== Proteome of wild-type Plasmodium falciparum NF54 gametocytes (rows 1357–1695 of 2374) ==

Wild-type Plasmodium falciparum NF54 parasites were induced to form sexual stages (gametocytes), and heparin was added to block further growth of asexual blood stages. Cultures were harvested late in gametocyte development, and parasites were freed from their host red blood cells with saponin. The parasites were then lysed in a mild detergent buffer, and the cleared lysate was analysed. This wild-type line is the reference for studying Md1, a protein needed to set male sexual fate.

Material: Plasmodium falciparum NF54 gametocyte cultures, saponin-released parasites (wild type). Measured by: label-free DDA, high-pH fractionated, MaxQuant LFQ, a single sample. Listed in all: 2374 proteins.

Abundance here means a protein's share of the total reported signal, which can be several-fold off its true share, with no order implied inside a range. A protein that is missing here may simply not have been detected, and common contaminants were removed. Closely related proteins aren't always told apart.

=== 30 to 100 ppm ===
- A0A143ZXE1 (Uncharacterized protein)
- ERD2 (ER lumen protein-retaining receptor)
- IscS (Cysteine desulfurase IscS)
- LipL1 (Lipoate--protein ligase 1)
- MAL13P1.171 (Transmembrane emp24 domain-containing protein, putative)
- MAL13P1.18 (Tetratricopeptide repeat protein, putative)
- MAL13P1.272 (60S ribosomal protein L7-2, putative)
- MAL13P1.54 (Alternative splicing regulator, putative)
- MAL8P1.11 (CCAAT-box DNA binding protein subunit B)
- MAL8P1.32 (Nucleoside transporter 2)
- MAL8P1.51 (Protein transport protein Sec61 subunit beta)
- PF07_0037 (Mediator of RNA polymerase II transcription subunit 14)
- PF07_0064 (Drug/metabolite transporter DMT1, putative)
- PF07_0101 (NE-rich protein)
- PF07_0106 (WD repeat-containing protein)
- PF08_0008 (GPI-anchored micronemal antigen)
- PF10_0031 (Uncharacterized protein)
- PF10_0036 (N-terminal acetyltransferase A complex catalytic subunit ARD1, putative)
- PF10_0075 (AP2 domain transcription factor AP2-I)
- PF10_0114 (UV excision repair protein RAD23)
- PF10_0246 (Aspartyl protease)
- PF10_0294 (Pre-mRNA-splicing factor ATP-dependent RNA helicase PRP22, putative)
- PF10_0299 (Probable tRNA N6-adenosine threonylcarbamoyltransferase)
- PF10_0331 (Sec1 family protein, putative)
- PF10_0360 (Acetyl-CoA transporter, putative)
- PF10_0363 (Pyruvate kinase)
- PF10_0409 (Biotin--protein ligase 1)
- PF11_0078 (DNA replication ATP-dependent helicase/nuclease DNA2, putative)
- PF11_0171 (Guanine nucleotide-exchange factor SEC12)
- PF11_0179 (Uncharacterized protein)
- PF11_0190 (Haloacid dehalogenase-like hydrolase, putative)
- PF11_0197 (Acyl-CoA-binding protein, putative)
- PF11_0222 (WD repeat-containing protein, putative)
- PF11_0242 (Calcium-dependent protein kinase 7)
- PF11_0243 (Leucine-rich repeat protein)
- PF11_0275 (WD repeat-containing protein, putative)
- PF11_0279 (RNA-binding protein, putative)
- PF11_0311 (Phosphoacetylglucosamine mutase, putative)
- PF11_0316 (tRNA:m(4)X modification enzyme TRM13)
- PF11_0336 (Pre-mRNA-splicing factor 38)
- PF11_0418 (Chromo domain-containing protein)
- PF11_0419 (CID domain-containing protein)
- PF11_0428 (OTU domain-containing protein, putative)
- PF11_0449 (Uncharacterized protein)
- PF11_0484 (Uncharacterized protein)
- PF13_0019 (Sodium/hydrogen exchanger)
- PF13_0020 (PUB domain-containing protein, putative)
- PF13_0027 (Mitogen-activated protein kinase phosphatase 1, putative)
- PF13_0036 (DnaJ protein, putative)
- PF13_0048 (mRNA-decapping enzyme 2, putative)
- PF13_0053 (Vacuolar protein sorting-associated protein 18, putative)
- PF13_0095 (DNA helicase)
- PF13_0165 (RNA-binding protein, putative)
- PF13_0184 (U3 small nucleolar RNA-associated protein 4, putative)
- PF13_0219 (Nucleolar complex protein 2, putative)
- PF13_0290 (Uncharacterized protein)
- PF13_0297 (RWD domain-containing protein, putative)
- PF13_0299 (Uncharacterized protein)
- PF14_0047 (Uncharacterized protein)
- PF14_0070 (Pre-mRNA-splicing factor 38B, putative)
- PF14_0205 (40S ribosomal protein S25)
- PF14_0223 (Peptidyl-prolyl cis-trans isomerase)
- PF14_0250 (Lipase, putative)
- PF14_0267 (Transcription initiation TFIID-like, putative)
- PF14_0275 (Endoplasmic reticulum transmembrane protein)
- PF14_0434 (Uncharacterized protein)
- PF14_0485 (Uncharacterized protein)
- PF14_0502 (U1 snRNP-associated protein, putative)
- PF14_0548 (Vacuolar protein sorting-associated protein 4)
- PF14_0569 (ENTH domain-containing protein)
- PF14_0571 (Bax inhibitor 1, putative)
- PF14_0668 (Uncharacterized protein)
- PF14_0704 (Uncharacterized protein)
- PF14_0737 (Lysophospholipase, putative)
- PF3D7_0811500 (Histone-arginine methyltransferase CARM1, putative)
- PF3D7_1125200 (Ubiquitin-like domain-containing protein)
- PF3D7_1344800 (Aspartate carbamoyltransferase)
- PF3D7_1345600 (Inner membrane complex protein)
- PF3D7_1366300 (Uncharacterized protein)
- PFA_0160c (Nucleoside transporter 4)
- PFA_0195w (Parasite-infected erythrocyte surface protein)
- PFA_0430c (Secreted ookinete protein, putative)
- PFA_0530c (Adenylate kinase isoenzyme 6 homolog)
- PFB0715w (DNA-directed RNA polymerase subunit beta)
- PFB0880w (Saccharopine dehydrogenase, putative)
- PFB0915w (Liver stage antigen 3)
- PFC0325c (Uncharacterized protein)
- PFC0340w (DNA polymerase delta small subunit, putative)
- PFC0445w (Trafficking protein particle complex subunit)
- PFC0800w (Stomatin-like protein, putative)
- PFC1000w (Regulator of initiation factor 2 (eIF2))
- PfCyP24 (Peptidyl-prolyl cis-trans isomerase)
- PFD0095c (PRESAN domain-containing protein)
- PFD0400w (Uncharacterized protein)
- PFD0470c (Replication protein A1, large subunit)
- PFD0535w (Asparagine-rich protein)
- PFD0595w (LITAF-like zinc finger protein, putative)
- PFD0705c (Acylated pleckstrin-homology domain-containing protein, putative)
- PFD0795w (Histone acetyltransferase)
- PFD1115c (Uncharacterized protein PFD1115c)
- PFE0055c (Heat shock protein 40, type II)
- PFE0170c (Protein kinase, putative)
- PFE0280c (Uncharacterized protein)
- PFE0290c (Mediator of RNA polymerase II transcription subunit 11, putative)
- PFE0540w (WD repeat-containing protein, putative)
- PFE0835w (Ubiquitin carboxyl-terminal hydrolase 2, putative)
- PFE1345c (DNA replication licensing factor MCM3)
- PFE1500c (Uncharacterized protein)
- PFF0320c (Polypyrimidine tract-binding protein, putative)
- PFF0325c (WD repeat-containing protein)
- PFF0820w (Uncharacterized protein)
- PFF0830w (AP-2 complex subunit alpha, putative)
- PFF0840w (RRM domain-containing protein)
- PFF0875w (Uncharacterized protein)
- PFF0980w (ATP synthase-associated protein, putative)
- PFF1040w (Ribonuclease P/MRP protein subunit RPP1, putative)
- PFF1405c (Glucosamine 6-phosphate N-acetyltransferase)
- PFI0260c (Dynein heavy chain, putative)
- PFI0350c (Prefoldin-like protein, putative)
- PFI0360c (Stripes inner membrane complex protein)
- PFI0650c (NAD(+) kinase)
- PFI0745w (Ribonuclease H2 subunit C, putative)
- PFI0855w (J domain-containing protein)
- PFI1195c (Thiamine diphosphokinase)
- PFI1595c (Uncharacterized protein)
- PFL0075w (GPN-loop GTPase 1)
- PFL0145c (High mobility group protein B1)
- PFL0405w (U3 small nucleolar RNA-associated protein 20 domain-containing protein)
- PFL0630w (Succinate dehydrogenase [ubiquinone] iron-sulfur subunit, mitochondrial)
- PFL0640w (Mediator of RNA polymerase II transcription subunit 18, putative)
- PFL1515c (Amino acid transporter, putative)
- PFL1525c (Pre-mRNA-splicing factor ATP-dependent RNA helicase PRP2, putative)
- PFL1685w (CHCH domain-containing protein)
- PFL1835w (Uncharacterized protein)
- PFL1870c (Sphingomyelin phosphodiesterase)
- PFL1890c (HD superfamily phosphohydrolase protein, putative)
- PFL1990c (RNA-binding protein, putative)
- PFL2015w (Tetratricopeptide repeat protein, putative)
- PFL2150c (Translation machinery-associated protein 46, putative)
- PfPK6 (Protein kinase 6)
- PfRIO2 (Non-specific serine/threonine protein kinase)
- PMIX (Plasmepsin IX)
- Rab5a (Ras-related protein Rab-5A)
- Syn13 (Syntaxin, Qa-SNARE family)
- tufA (Elongation factor Tu, apicoplast)

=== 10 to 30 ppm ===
- AARP2 (Small ribosomal subunit assembling AARP2 protein)
- ApiAP2 (AP2 domain transcription factor AP2-FG, putative)
- CBP2 (CX3CL1-binding protein 2)
- DPAP1 (Dipeptidyl aminopeptidase 1)
- FabG (3-oxoacyl-[acyl-carrier-protein] reductase)
- MAL13P1.107 (Uncharacterized protein)
- MAL13P1.134 (DEAD box helicase, putative)
- MAL13P1.230 (Dynactin subunit 2, putative)
- MAL13P1.244 (TBC domain protein, putative)
- MAL13P1.247 (Uncharacterized protein)
- MAL13P1.293 (Uncharacterized protein)
- MAL13P1.328 (DNA topoisomerase 6 subunit B, putative)
- MAL13P1.36 (Exosome complex component RRP40, putative)
- MAL13P1.43 (Uncharacterized protein)
- MAL7P1.138 (Uncharacterized protein)
- MAL8P1.137 (Uncharacterized protein)
- MAL8P1.138 (Alpha/beta hydrolase, putative)
- NCR1 (Niemann-Pick type C1-related protein)
- PF07_0026 (RING-type E3 ubiquitin transferase)
- PF07_0027 (DNA-directed RNA polymerases I, II, and III subunit RPABC5, putative)
- PF07_0035 (Cg1 protein)
- PF07_0071 (Queuine tRNA-ribosyltransferase, putative)
- PF07_0097 (Uncharacterized protein)
- PF07_0110 (Mitochondrial import inner membrane translocase subunit TIM50)
- PF07_0123 (mRNA (N6-adenosine)-methyltransferase, putative)
- PF08_0009 (eIF-2B GDP-GTP exchange factor subunit alpha)
- PF08_0028 (Uncharacterized protein)
- PF08_0042 (ATP-dependent RNA helicase DHX36, putative)
- PF08_0065 (Ribosome assembly protein RRB1, putative)
- PF08_0086 (Peptidylprolyl isomerase)
- PF10_0028 (Transformer-2 protein homolog beta, putative)
- PF10_0048 (Uncharacterized protein)
- PF10_0143 (Transcriptional coactivator ADA2)
- PF10_0217 (Serine/arginine-rich splicing factor 4)
- PF10_0245 (Glutamine--fructose-6-phosphate transaminase (isomerizing))
- PF10_0314 (mRNA-decapping enzyme subunit 1, putative)
- PF10_0314a (Uncharacterized protein)
- PF10_0326 (WD repeat-containing protein 70, putative)
- PF10_0337 (ADP-ribosylation factor, putative)
- PF11_0038 (Pv-fam-d protein)
- PF11_0083 (Nucleic acid binding protein, putative)
- PF11_0173 (Dolichyl-diphosphooligosaccharide--protein glycotransferase)
- PF11_0187 (AP complex subunit sigma)
- PF11_0200 (Splicing factor U2AF small subunit, putative)
- PF11_0231 (Uncharacterized protein)
- PF11_0251 (Endoplasmic reticulum oxidoreductin, putative)
- PF11_0269 (XTBD domain-containing protein, putative)
- PF11_0281 (Protein phosphatase, putative)
- PF11_0286 (Protein disulfide-isomerase, putative)
- PF11_0298 (GPI-anchor transamidase)
- PF11_0435 (Uncharacterized protein)
- PF11_0509 (Ring-infected erythrocyte surface antigen)
- PF13_0024 (MCL1 domain-containing protein, putative)
- PF13_0031 (Uncharacterized protein)
- PF13_0043 (CCAAT-binding transcription factor, putative)
- PF13_0056 (Uncharacterized protein)
- PF13_0072 (Uncharacterized protein)
- PF13_0101 (Uncharacterized protein)
- PF13_0150 (DNA-directed RNA polymerase subunit)
- PF13_0261 (GPN-loop GTPase 3)
- PF13_0291 (DNA replication licensing factor MCM6)
- PF13_0318 (RNA-binding protein, putative)
- PF14_0015 (Epoxide hydrolase 2)
- PF14_0055 (Ribosome biogenesis protein BOP1 homolog)
- PF14_0074 (Uncharacterized protein)
- PF14_0087 (WD repeat-containing protein, putative)
- PF14_0120 (Mini-chromosome maintenance complex-binding protein, putative)
- PF14_0136 (2-(3-amino-3-carboxypropyl)histidine synthase subunit 1)
- PF14_0162 (Uncharacterized protein)
- PF14_0188 (Uncharacterized protein)
- PF14_0200 (Pantothenate kinase 1, putative)
- PF14_0232 (Enoyl-CoA hydratase, putative)
- PF14_0245 (Uncharacterized protein)
- PF14_0247 (Uncharacterized protein)
- PF14_0315 (Zinc finger protein, putative)
- PF14_0322 (Queuine tRNA-ribosyltransferase-like protein)
- PF14_0326 (Dynein-related AAA-type ATPase, putative)
- PF14_0335 (ER membrane protein complex subunit 4)
- PF14_0373 (Cytochrome b-c1 complex subunit Rieske, putative)
- PF14_0396 (Mitochondrial inner membrane protease ATP23, putative)
- PF14_0408 (Serine/threonine protein kinase)
- PF14_0450 (Transcription initiation factor IIF subunit alpha)
- PF14_0454 (Calponin homology domain-containing protein, putative)
- PF14_0456 (U3 small nucleolar RNA-associated protein 12, putative)
- PF14_0461 (Uncharacterized protein)
- PF14_0462 (Ubiquitin-protein ligase, putative)
- PF14_0494 (Ribosome biogenesis protein TSR1, putative)
- PF14_0497 (Aminomethyltransferase, putative)
- PF14_0513 (RNA-binding protein, putative)
- PF14_0557 (Aminodeoxychorismate lyase)
- PF14_0575a (60S ribosomal protein L29)
- PF14_0578 (Inner membrane complex sub-compartment protein 3)
- PF14_0587 (Splicing factor 3B subunit 2, putative)
- PF14_0591 (Uncharacterized protein)
- PF14_0640 (WD repeat-containing protein 79, putative)
- PF14_0711 (DNA repair metallo-beta-lactamase protein, putative)
- PF14_0775 (DIX domain-containing protein, putative)
- PF14_0790 (Uncharacterized protein)
- PF3D7_0305200 (GRIP and coiled-coil domain-containing protein)
- PF3D7_0526900 (Transmembrane emp24 domain-containing protein, putative)
- PF3D7_0615900 (Protein phosphatase, putative)
- PF3D7_1021400 (Transmembrane 9 superfamily member)
- PF3D7_1116900 (Uncharacterized protein)
- PF3D7_1124200 (Thioredoxin-like protein, putative)
- PF3D7_1317300 (RRM domain-containing protein)
- PF3D7_1326400 (Translation initiation factor eIF-2B subunit gamma, putative)
- PF3D7_1339400 (Cytochrome c oxidase subunit ApiCOX14, putative)
- PF3D7_1346200 (Nuclear import protein MOG1, putative)
- PF3D7_1348700 (WD repeat-containing protein 16, putative)
- PF3D7_1358000 (Patatin-like phospholipase, putative)
- PF3D7_1364200 (Nucleoporin NUP205, putative)
- PF3D7_1405900 (RNA-binding protein, putative)
- PF3D7_1461800 (Uncharacterized protein)
- PfARP (Apoptosis-related protein)
- PFA_0155c (Vacuolar protein sorting-associated protein 51 homolog)
- PFA_0275c (FtsJ domain-containing protein)
- PFA_0420w (ELM2 domain-containing protein)
- PFA_0580c (TatD-like deoxyribonuclease)
- PFB0106c (EMP1-trafficking protein)
- PFC0280c (Cytochrome c oxidase subunit ApiCOX35, putative)
- PFC0305w (Microtubule-associated protein RP/EB family, putative)
- PFC0375c (Splicing factor 3B subunit 1, putative)
- PFC0690c (Zinc finger protein, putative)
- PFC0955w (ATP-dependent RNA helicase DDX42, putative)
- PFD0115c (Uncharacterized protein)
- PFD0270c (Uncharacterized protein)
- PFD0285c (Lysine decarboxylase, putative)
- PFD0403w (Uncharacterized protein)
- PFD0450c (U4/U6 small nuclear ribonucleoprotein PRP31, putative)
- PFD0505c (Protein phosphatase PPM1, putative)
- PFD0700c (RNA-binding protein, putative)
- PFD0750w (Nuclear cap-binding protein subunit 2)
- PFD0820w (Uncharacterized protein)
- PFD0870w (Uncharacterized protein)
- PFD1045c (Erythrocyte membrane-associated antigen)
- PFE0110w (Protein Mpv17, putative)
- PFE0250w (Trafficking protein particle complex subunit 8, putative)
- PFE0415w (DUF667 domain-containing protein)
- PFE0430w (Pre-mRNA-processing ATP-dependent RNA helicase PRP5, putative)
- PFE0435c (Single-stranded DNA-binding protein)
- PFE0570w (MATH and LRR domain-containing protein PFE0570w)
- PFE0790c (BolA-like protein, putative)
- PFE0985w (Zinc finger protein, putative)
- PFE0990w (FoP domain-containing protein, putative)
- PFE0995c (EELM2 domain-containing protein, putative)
- PFE1010w (Protein phosphatase PPM9, putative)
- PFE1090w (AFG1-like ATPase, putative)
- PFE1130w (Inner membrane complex protein)
- PFE1555c (Uncharacterized protein)
- PFE1570c (G-patch domain-containing protein)
- PFF0125c (SAC3 domain-containing protein, putative)
- PFF0260w (Aurora kinase)
- PFF0395c (Diphthine methyltransferase, putative)
- PFF0695w (Pre-mRNA-splicing factor CWF7, putative)
- PFF1245c (Uncharacterized protein)
- PFF1505w (Tetratricopeptide repeat protein, putative)
- PFI0250c (Nucleoporin NUP221, putative)
- PFI0345w (GTPase-activating protein, putative)
- PFI0455w (Exoribonuclease, putative)
- PFI0665w (Uncharacterized protein)
- PFI0675w (Uncharacterized protein)
- PFI1120c (Uncharacterized protein)
- PFI1165c (Uncharacterized protein)
- PFI1300c (Tetratricopeptide repeat protein, putative)
- PFI1620c (Gamma-tubulin complex component, putative)
- PFL0035c (Acyl-CoA synthetase)
- PFL0330c (DNA-directed RNA polymerase subunit beta)
- PFL0515w (Proteasome assembly chaperone 4)
- PFL0635c (Bromodomain protein 2, putative)
- PFL0745c (Uncharacterized protein)
- PFL0805w (Perforin-like protein 2)
- PFL0880c (Symplekin_C domain-containing protein)
- PFL0925w (Formin 2)
- PFL0950c (Phospholipid-transporting ATPase)
- PFL0970w (Pre-mRNA-processing factor 17, putative)
- PFL1125w (Phospholipid-transporting ATPase, putative)
- PFL1260w (Haloacid dehalogenase-like hydrolase, putative)
- PFL1295w (Ubiquitinyl hydrolase 1)
- PFL1395c (WD repeat-containing protein, putative)
- PFL1660c (Microgamete surface protein MiGS, putative)
- PFL1695c (Hyaluronan/mRNA-binding protein domain-containing protein)
- PFL1715w (mRNA methyltransferase, putative)
- PFL1800w (Uncharacterized protein)
- PFL1930w (Uncharacterized protein)
- PFL2100w (Ubiquitin-conjugating enzyme E2, putative)
- PFL2280w (Serine/threonine protein kinase, putative)
- PFL2325c (Bax inhibitor 1, putative)
- PFL2355w (THUMP domain-containing protein)
- PfPGPS (CDP-diacylglycerol--glycerol-3-phosphate 3-phosphatidyltransferase)
- PFS230P (Male gametocyte surface protein P230p)
- PfSyn6 (SNARE protein, putative)
- PK4 (Eukaryotic translation initiation factor 2-alpha kinase PK4)
- RhopH1(3.2) (Cytoadherence linked asexual protein 3.2)
- SR10 (Serpentine receptor, putative)